Tmem208 – Transmembrane protein 208, Rattus norvegicus

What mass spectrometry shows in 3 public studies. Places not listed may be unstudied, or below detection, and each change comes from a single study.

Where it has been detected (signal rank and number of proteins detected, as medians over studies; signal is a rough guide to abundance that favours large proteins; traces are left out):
  INS-1E cells — #4800 of 10000 (1 study)

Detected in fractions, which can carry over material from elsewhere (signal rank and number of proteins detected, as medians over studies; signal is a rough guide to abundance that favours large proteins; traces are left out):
  INS-1E cells, membranes — #2000 of 9300 (1 study)

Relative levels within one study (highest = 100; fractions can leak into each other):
  fractions of INS-1E cells: membranes 100, whole 28, nucleus 8

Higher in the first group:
  lung tissue of rats; 24 h after oleic acid vs before treatment: 1.5x (n=3)

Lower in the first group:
  membrane-enriched fraction of rat L6 myoblast cell line differentiated into myotubes; 3 days of differentiation vs undifferentiated myoblasts: 1.5x (n=3)
  membrane-enriched fraction of rat L6 myoblast cell line differentiated into myotubes; 7-day myotubes vs undifferentiated myoblasts: 2x (n=3)

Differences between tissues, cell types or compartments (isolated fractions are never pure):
  Rattus norvegicus INS-1E cells; membrane fraction vs total lysate: 2.8x higher (n=3)
  Rattus norvegicus INS-1E cells; nucleus vs total lysate: 2.9x lower (n=3)